**Neurospora crassa NCU08356 Acetamidase**

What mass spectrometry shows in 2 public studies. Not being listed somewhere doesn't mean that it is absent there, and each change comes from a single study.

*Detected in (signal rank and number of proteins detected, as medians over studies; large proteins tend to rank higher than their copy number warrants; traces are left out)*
conidia: #1200 of 3600 (1 study)
mycelium: #1700 of 3600 (1 study)
cultured cells: #2200 of 3600 (1 study)